Eukaryotic translation initiation factor 5A-1 (eif5a) in Danio rerio [Q6NX89]

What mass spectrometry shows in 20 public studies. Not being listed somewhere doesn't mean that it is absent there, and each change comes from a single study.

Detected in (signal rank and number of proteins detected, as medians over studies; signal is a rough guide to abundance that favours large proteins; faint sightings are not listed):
- larval trunk  rank 91 of 5700 (1 study)
- liver  rank 150 of 5200 (1 study)
- brain  rank 73 of 800 (1 study)
- atrium  rank 310 of 5300 (1 study)
- ventricle  rank 340 of 5000 (1 study)
- retina  rank 190 of 1300 (1 study)
- embryo  rank 480 of 5700 (2 studies, 330 to 630)
- PAC2 cells  rank 650 of 6400 (1 study)
- eye  rank 450 of 2700 (1 study)
- endothelial cells  rank 390 of 2000 (1 study)
- medulla oblongata  rank 230 of 580 (1 study)
- telencephalon  rank 300 of 700 (1 study)
- larva  rank 510 of 1300 (3 studies, 190 to 1300)
- tectum and habenula  rank 390 of 720 (1 study)
- testis  rank 540 of 1100 (1 study)
- sperm  rank 1100 of 4700 (1 study)
- heart  rank 600 of 1200 (1 study)
- heart atrium  rank 540 of 830 (1 study)

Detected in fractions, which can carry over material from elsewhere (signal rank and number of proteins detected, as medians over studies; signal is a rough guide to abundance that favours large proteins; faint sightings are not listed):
- lens, cortex  rank 290 of 1600 (1 study)
- lens, nucleus  rank 360 of 1500 (1 study)
- skeletal muscle, mitochondria  rank 300 of 1100 (1 study)